# RMDN3 – Regulator of microtubule dynamics protein 3 in Homo sapiens (entries 1 to 274 of 822)

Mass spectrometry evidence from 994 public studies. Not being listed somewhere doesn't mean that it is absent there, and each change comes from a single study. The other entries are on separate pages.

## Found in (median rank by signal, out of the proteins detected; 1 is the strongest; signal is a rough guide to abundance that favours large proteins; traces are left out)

• germinal vesicle oocytes  no. 250 of 6000 (1 study)
• 2-cell embryo  no. 260 of 6100 (1 study)
• blastocyst  no. 450 of 5800 (1 study)
• oocytes  no. 260 of 1900 (1 study)
• jejunal enterocytes  no. 560 of 6200 (1 study)
• KM12 cells  no. 630 of 6700 (1 study)
• pelvis bone marrow  no. 580 of 5500 (1 study)
• stem cell-derived cardiomyocyte aggregates  no. 540 of 4000 (1 study)
• bronchoalveolar lavage fluid  no. 590 of 4600 (1 study)
• exocrine pancreas parenchyma  no. 810 of 5900 (1 study)
• Purkinje cells  no. 620 of 3400 (1 study)
• CHP-212 cells  no. 500 of 1900 (1 study)
• jejunal mucosa  no. 920 of 6400 (1 study)
• iPSC-derived astrocytes  no. 940 of 6800 (4 studies, 810 to 2400)
• temporal cortex  no. 820 of 4800 (2 studies, 550 to 1100)
• meninges  no. 670 of 3100 (1 study)
• testis  no. 930 of 5700 (1 study)
• imBMEP-A cells  no. 730 of 3500 (1 study)
• metastatic pancreatic ductal adenocarcinoma tumor  no. 1000 of 7000 (1 study)
• primary hepatocytes  no. 910 of 5400 (2 studies, 820 to 1000)
• skin tumor  no. 1000 of 6500 (1 study)
• blood outgrowth endothelial cells  no. 1200 of 8300 (1 study)
• cultured adipocytes  no. 1000 of 6000 (1 study)
• amygdala  no. 550 of 1700 (1 study)
• vertebra bone marrow  no. 1100 of 5400 (1 study)
• valve interstitial cells  no. 1300 of 7600 (1 study)
• differentiated neural progenitor cells  no. 1100 of 5900 (1 study)
• endothelial colony forming cells  no. 1300 of 8300 (1 study)
• chorionic villi  no. 500 of 1100 (2 studies, 320 to 670)
• cardiac endothelial cells  no. 1400 of 8400 (1 study)
• cervical squamous cell carcinoma cells  no. 1200 of 6300 (1 study)
• liver endothelial cells  no. 1400 of 8400 (1 study)
• prostate tumor orthograft (Homo sapiens with Mus musculus)  no. 820 of 3000 (1 study)
• IMR-32 cells  no. 850 of 3200 (1 study)
• patient-derived glioblastoma cells  no. 960 of 4100 (1 study)
• brain  no. 1000 of 4500 (4 studies, 610 to 2300)
• monocyte-derived macrophages  no. 990 of 4300 (9 studies, middle half 760 to 1900)
• osteosarcoma cells  no. 1300 of 7100 (1 study)
• DKFZ-BT66 cells  no. 1200 of 5700 (1 study)
• prefrontal cortex  no. 1400 of 8500 (1 study)
• hepatic stellate cells  no. 1200 of 6400 (1 study)
• anterior lens capsule  no. 1200 of 5500 (1 study)
• bone marrow reticulocytes  no. 660 of 1700 (1 study)
• proximal tubular epithelial cells  no. 1300 of 6400 (1 study)
• LNCaP AI cells  no. 1300 of 6700 (1 study)
• CA1 region of hippocampus  no. 1200 of 5300 (1 study)
• myocardium  no. 1200 of 6000 (1 study)
• pancreatic cancer cells  no. 1300 of 6300 (3 studies, 1100 to 2100)
• bile duct  no. 1100 of 4600 (1 study)
• LGG275 astrocytoma cells  no. 1200 of 5300 (1 study)
• perirhinal cortex  no. 1100 of 4900 (1 study)
• cholangiocytes  no. 1400 of 7500 (1 study)
• bone marrow mesenchymal stem cells  no. 1400 of 7100 (1 study)
• circulating osteoprogenitor cells  no. 880 of 2900 (1 study)
• kidney endothelial cells  no. 1500 of 8500 (1 study)
• colorectal adenoma  no. 1200 of 5200 (2 studies, 900 to 1500)
• THP-1 macrophages (Homo sapiens with Vaccinia virus)  no. 1400 of 7200 (1 study)
• N/TERT-1 keratinocytes  no. 1400 of 6900 (1 study)
• brown adipocytes  no. 950 of 3100 (1 study)
• lung endothelial cells  no. 1600 of 8500 (1 study)
• SaOS-2 cells  no. 1400 of 7000 (1 study)
• aortic endothelial cells  no. 1600 of 8600 (1 study)
• adipocytes  no. 1100 of 3700 (2 studies, 970 to 1100)
• cerebral cortex  no. 1300 of 5500 (5 studies, 1300 to 1400)
• skull bone marrow  no. 1100 of 4300 (1 study)
• MEG-01 cells  no. 1500 of 7300 (2 studies, 1200 to 1800)
• mammary xenograft tumor (Homo sapiens with Mus musculus)  no. 1600 of 8100 (1 study)
• nasal mucosa  no. 1100 of 4000 (1 study)
• middle temporal gyrus  no. 1000 of 3200 (1 study)
• NCI-H929 cells  no. 1700 of 8500 (1 study)
• HFF-1 cells (Homo sapiens with Human betaherpesvirus 5)  no. 1300 of 5100 (1 study)
• trigeminal ganglion  no. 870 of 2300 (1 study)
• astrocytes (Homo sapiens with Human immunodeficiency virus 1 with Severe acute respiratory syndrome coronavirus 2)  no. 1400 of 5600 (1 study)
• medulloblastoma tumor  no. 1700 of 8300 (1 study)
• olfactory bulb  no. 1000 of 3000 (2 studies, 760 to 1300)
• iPSC-derived dopaminergic neurons  no. 1700 of 8800 (1 study)
• epithelium overlying fibroblastic foci  no. 930 of 2500 (1 study)
• hepatocytes  no. 1100 of 3500 (7 studies, 860 to 1300)
• pelvis  no. 1400 of 5400 (1 study)
• sensorimotor cortex  no. 1100 of 3200 (1 study)
• vertebra  no. 1400 of 5700 (1 study)
• bone marrow plasma cells  no. 1300 of 4900 (2 studies, 1200 to 1500)
• SNU-387 cells  no. 1500 of 6300 (2 studies, 990 to 2000)
• kidney organoids  no. 1200 of 4200 (1 study)
• H1299 cells  no. 1600 of 7300 (3 studies, 1300 to 3600)
• brain endothelial cells  no. 1800 of 8500 (1 study)
• carotid atherosclerotic plaque  no. 1300 of 4400 (1 study)
• liver  no. 1300 of 4700 (21 studies, middle half 1000 to 1600)
• PSN1 cells  no. 1800 of 8900 (1 study)
• MFM223 and MDA-MB-231 cells  no. 1600 of 6900 (1 study)
• astrocytes  no. 1400 of 5600 (1 study)
• RMG-1 cells  no. 980 of 2500 (1 study)
• astrocytes (Homo sapiens with Severe acute respiratory syndrome coronavirus 2)  no. 1400 of 5600 (1 study)
• Huh7 cells (Homo sapiens with Severe acute respiratory syndrome coronavirus 2)  no. 1700 of 7600 (1 study)
• head and neck squamous cell carcinoma tumor  no. 1900 of 9200 (1 study)
• liver metastasis  no. 1600 of 7000 (1 study)
• limbal epithelial stem cells  no. 1300 of 4100 (1 study)
• substantia nigra  no. 1400 of 4800 (3 studies, 660 to 2600)
• brainstem  no. 1300 of 4000 (1 study)
• MO3.13 cells  no. 880 of 2000 (1 study)
• cerebellum  no. 1200 of 3500 (4 studies, 1000 to 1800)
• HEL cells  no. 1500 of 5500 (1 study)
• LNCaP cells  no. 1500 of 6000 (7 studies, 1200 to 2100)
• temporal lobe  no. 1200 of 3800 (1 study)
• exocrine pancreas  no. 1500 of 5800 (2 studies, 1400 to 1700)
• SU.86.86 cells  no. 1800 of 7900 (1 study)
• premotor cortex  no. 1200 of 3700 (1 study)
• HaCaT cells (Homo sapiens with Human alphaherpesvirus 1)  no. 1500 of 5800 (1 study)
• PEO1 cells  no. 1600 of 6300 (1 study)
• pleura  no. 1500 of 5500 (1 study)
• osteoblasts  no. 1700 of 7100 (1 study)
• glioblastoma tumor  no. 1100 of 3100 (1 study)
• BT12 cells  no. 990 of 2400 (1 study)
• glioma stem cells  no. 1700 of 7000 (3 studies, 1400 to 3300)
• BE(2)-C cells  no. 1500 of 5400 (2 studies, 890 to 2200)
• entorhinal cortex  no. 1400 of 4800 (1 study)
• THP-1 macrophages  no. 1500 of 4900 (7 studies, 400 to 3300)
• adrenal gland  no. 1700 of 6300 (3 studies, 890 to 2300)
• Huh7 cells (Homo sapiens with MERS coronavirus)  no. 1700 of 6900 (1 study)
• prostate cancer cells  no. 1800 of 7100 (3 studies, 920 to 1900)
• LPS141 cells  no. 1700 of 6600 (1 study)
• giant cell tumor of bone cells  no. 1800 of 7000 (1 study)
• honeycomb cyst airway  no. 1300 of 3500 (1 study)
• C3A cells  no. 1200 of 3400 (1 study)
• OV231 cells  no. 1800 of 7200 (1 study)
• LS1034 cells  no. 1900 of 7900 (1 study)
• iPSC-derived retinal pigment epithelium  no. 1900 of 7600 (1 study)
• hCMEC/D3 cells  no. 1600 of 5500 (2 studies, 430 to 2800)
• skull  no. 1500 of 5100 (1 study)
• macrophages  no. 1300 of 3600 (2 studies, 580 to 2000)
• ReN-derived astrocytes  no. 1000 of 2300 (1 study)
• bladder cancer cell lines  no. 1500 of 4900 (1 study)
• CD4+ T cells  no. 1900 of 7700 (2 studies, 1000 to 2800)
• T-REx-293 cells  no. 1800 of 7100 (2 studies, 1200 to 2500)
• cultured cancer cells  no. 2000 of 8300 (1 study)
• iPSC-derived macrophages  no. 1500 of 4500 (4 studies, 960 to 1900)
• kidney tubular epithelial cells  no. 2100 of 9200 (1 study)
• dentate gyrus  no. 1500 of 4900 (1 study)
• NUGC-4 cells  no. 1100 of 2300 (1 study)
• KMS-34 cells  no. 1500 of 4700 (1 study)
• subcutaneous adipose tissue  no. 1400 of 3900 (3 studies, 1300 to 1400)
• CFPAC-1 cells  no. 1000 of 2100 (1 study)
• H460 cells  no. 1500 of 4800 (2 studies, 1100 to 2000)
• glioblastoma cells  no. 1600 of 5000 (6 studies, 560 to 3200)
• pericytes (Homo sapiens with Severe acute respiratory syndrome coronavirus 2)  no. 1800 of 6500 (1 study)
• MNT-1 cells  no. 1700 of 5800 (2 studies)
• tumor  no. 1800 of 6200 (1 study)
• T2 cells  no. 1500 of 4700 (1 study)
• CD8+ T cells  no. 1200 of 2900 (1 study)
• Huh1 cells  no. 1700 of 5900 (2 studies, 1600 to 1800)
• pericytes (Homo sapiens with Human immunodeficiency virus 1 with Severe acute respiratory syndrome coronavirus 2)  no. 1800 of 6500 (1 study)
• NCI-H1568 cells  no. 1900 of 7200 (1 study)
• placental villi  no. 1300 of 3200 (1 study)
• colon goblet cells  no. 1900 of 6800 (1 study)
• mesangial cells  no. 1900 of 6800 (1 study)
• HEK293T cells (Homo sapiens with Severe acute respiratory syndrome coronavirus 2)  no. 1600 of 5200 (1 study)
• EGI-1 cells  no. 1700 of 5800 (1 study)
• pancreatic stroma  no. 1700 of 5300 (1 study)
• differentiated neurons  no. 1300 of 3200 (1 study)
• A431 cells  no. 2000 of 7900 (3 studies, 2000 to 3400)
• LP-1 cells  no. 2100 of 8100 (1 study)
• 1BR3-hTERT cells  no. 2000 of 7400 (1 study)
• iPSC-derived neural cells  no. 2100 of 8300 (1 study)
• placental villi (Homo sapiens with Zika virus)  no. 1300 of 3200 (1 study)
• kidney tubulointerstitium  no. 1900 of 6800 (1 study)
• PC-3 cells  no. 1800 of 5800 (10 studies, middle half 1600 to 2000)
• Huh7 cells  no. 2000 of 7300 (10 studies, middle half 1400 to 2300)
• HMC3 cells  no. 2100 of 8100 (2 studies, 530 to 3600)
• breast tumor  no. 1500 of 4100 (7 studies, 640 to 1900)
• dermal microvascular endothelial cells  no. 1900 of 6700 (2 studies, 1600 to 2200)
• MEL202 R625G-DEG cells  no. 2100 of 7900 (1 study)
• iPSC-derived cardiac cells  no. 1900 of 6800 (1 study)
• lung adenocarcinoma cells  no. 2000 of 7100 (2 studies, 1800 to 2100)
• 293T cells  no. 2100 of 7600 (1 study)
• ovarian tumor  no. 2000 of 7300 (3 studies, 1900 to 2600)
• HaCaT cells  no. 1700 of 4900 (6 studies, 1200 to 2200)
• transplanted colon organoids  no. 1600 of 4700 (1 study)
• pancreatic tumor epithelium  no. 1300 of 3200 (1 study)
• H441 cells  no. 2100 of 7700 (2 studies, 1900 to 2300)
• iPSC-derived endothelial cells  no. 2000 of 6700 (1 study)
• RERF-LC-KJ cells  no. 1400 of 3300 (1 study)
• pancreas  no. 1800 of 5400 (4 studies, 1300 to 3000)
• hepatocyte spheroids  no. 1400 of 3200 (3 studies, 1300 to 1400)
• small airway  no. 1200 of 2600 (1 study)
• kidney tubules  no. 1700 of 5000 (1 study)
• 293T cells (Homo sapiens with Severe acute respiratory syndrome coronavirus 2)  no. 2100 of 7600 (1 study)
• cultured breast cell line  no. 2000 of 6900 (1 study)
• A2780 cells  no. 2100 of 7300 (3 studies, 1800 to 2600)
• synovial membrane  no. 2000 of 7000 (1 study)
• ovarian carcinoma  no. 1600 of 4400 (1 study)
• midbrain organoids  no. 1900 of 6300 (1 study)
• HFF-1 cells  no. 2100 of 7200 (2 studies, 1700 to 2400)
• HAP1 cells  no. 2100 of 7100 (11 studies, middle half 1600 to 2400)
• pheochromocytoma cells  no. 1500 of 3600 (1 study)
• urothelial tumor cells  no. 1500 of 3700 (1 study)
• medulloblastoma  no. 2200 of 7700 (2 studies, 1600 to 2700)
• ileum  no. 1500 of 3500 (1 study)
• LS180 cells  no. 2600 of 11000 (1 study)
• BT-20 cells  no. 2200 of 8100 (1 study)
• lung tumor  no. 1700 of 4700 (5 studies, 1100 to 3000)
• GP2d cells  no. 2000 of 6200 (1 study)
• SUM159PT cells  no. 1900 of 5600 (5 studies, 1200 to 2600)
• liver spheroids  no. 1900 of 5900 (1 study)
• hippocampus  no. 1600 of 4200 (3 studies, 1500 to 1700)
• hematopoietic stem cells  no. 1500 of 3500 (1 study)
• lung alveoli  no. 1000 of 1700 (1 study)
• urothelial tumoroids  no. 1600 of 3800 (1 study)
• Panc 10.05 cells  no. 1900 of 5500 (1 study)
• T47D cells  no. 1700 of 4600 (6 studies, 820 to 2300)
• AC16 cells  no. 2000 of 6500 (2 studies, 1200 to 2900)
• HFFF2 cells (Homo sapiens with Human betaherpesvirus 5)  no. 2100 of 6800 (1 study)
• glioblastoma primary cells  no. 1400 of 3200 (1 study)
• HD-MB03 cells  no. 1700 of 4300 (2 studies, 1600 to 1800)
• Ewing sarcoma xenograft tumors (Homo sapiens with Mus musculus)  no. 1900 of 5600 (1 study)
• VM-Cub-1 cells  no. 1300 of 2400 (1 study)
• OPM-2 cells  no. 2300 of 8100 (1 study)
• Flp-In T-REx 293 cells  no. 2300 of 8300 (1 study)
• epidermis  no. 1300 of 2600 (1 study)
• skin organoid epidermis  no. 2200 of 7100 (1 study)
• high-grade glioma  no. 1500 of 3500 (2 studies, 1400 to 1600)
• GAMG cells  no. 2200 of 7000 (2 studies, 2000 to 2300)
• ABC-1 cells  no. 1500 of 3300 (1 study)
• EA.hy926 cells  no. 2300 of 7900 (2 studies, 2200 to 2400)
• TEX cells  no. 2100 of 6800 (1 study)
• embryonic stem cells  no. 2200 of 7200 (5 studies, 1400 to 5000)
• cardiac fibroblasts  no. 1600 of 3900 (1 study)
• white matter  no. 1600 of 3600 (3 studies, 1500 to 1600)
• HBLAK cells  no. 1300 of 2400 (1 study)
• HFFF-TERT fibroblasts (Homo sapiens with Vaccinia virus)  no. 2200 of 6900 (2 studies, 2000 to 2400)
• colon organoids  no. 2300 of 7500 (1 study)
• pancreatic islets  no. 2000 of 5800 (2 studies, 1600 to 2400)
• iPSC-derived microglia  no. 2100 of 6500 (3 studies, 1200 to 2900)
• iris  no. 1400 of 2800 (1 study)
• LN-229 cells  no. 1200 of 2000 (2 studies, 710 to 1600)
• jejunal enteroids  no. 2200 of 6700 (1 study)
• Huh7 cells (Homo sapiens with SARS coronavirus)  no. 2100 of 6500 (1 study)
• dermal lymphatic endothelial cells  no. 1800 of 4600 (1 study)
• U-87 MG cells  no. 2300 of 7900 (2 studies, 1900 to 2800)
• melanoma  no. 2100 of 6100 (2 studies, 1800 to 2300)
• keratinocytes  no. 1700 of 4100 (4 studies, 820 to 2200)
• intestinal epithelial cell monolayers  no. 2000 of 5500 (1 study)
• IGROV1 cells  no. 1900 of 5200 (1 study)
• HFFF-TERT fibroblasts  no. 2200 of 6900 (2 studies, 2000 to 2400)
• OVCAR-3 cells  no. 2500 of 8700 (2 studies, 2200 to 2800)
• Huh7 xenograft tumor (Homo sapiens with Mus musculus)  no. 1800 of 4400 (1 study)
• A673 cells  no. 2000 of 5900 (2 studies, 1900 to 2200)
• liver sinusoidal endothelial cells  no. 2200 of 6800 (1 study)
• SK-N-BE(2)-C cells  no. 1800 of 4700 (1 study)
• retinal pigment epithelium  no. 2300 of 7100 (1 study)
• pericytes  no. 2200 of 6500 (1 study)
• thyroid  no. 1200 of 1900 (1 study)
• DLD-1 cells  no. 1800 of 4600 (7 studies, 1300 to 3200)
• MCF7-TR cells  no. 1500 of 3100 (1 study)
• olfactory mucosa  no. 1600 of 3300 (1 study)
• prostate cancer organoids  no. 2300 of 7100 (1 study)
• HUVEC  no. 2300 of 7500 (4 studies, 1700 to 2500)
• SK-N-BE(2) cells  no. 2200 of 6600 (2 studies)
• KM12SM cells  no. 2200 of 6700 (1 study)
• SK-HEP-1 cells  no. 1600 of 3600 (1 study)
• motor cortex  no. 1500 of 3000 (1 study)
• Caco-2 cells (Homo sapiens with Severe acute respiratory syndrome coronavirus 2)  no. 1900 of 5100 (4 studies, 1400 to 2200)
• HEK293 cells  no. 2200 of 6700 (38 studies, middle half 1900 to 2500)
• glioblastoma stem cells  no. 1500 of 2900 (2 studies, 780 to 2200)
• SeAx cells  no. 1600 of 3500 (1 study)
• THP-1 cells  no. 2100 of 5900 (11 studies, middle half 1700 to 2600)
• K562 cells  no. 2200 of 6100 (21 studies, middle half 1900 to 2700)
• MKN45 cells  no. 1400 of 2400 (1 study)
• frontal cortex  no. 1700 of 3900 (4 studies, 1100 to 2300)
• Caco-2 cells  no. 2200 of 6000 (4 studies, 1700 to 4000)
• enteroids  no. 2200 of 6300 (1 study)
• neural stem cells  no. 2600 of 8400 (2 studies, 1500 to 3600)
• oral squamous cell carcinoma  no. 1900 of 4600 (1 study)
• breast  no. 2100 of 5900 (3 studies, 1800 to 2700)
• stem cell-derived islets  no. 1900 of 4700 (1 study)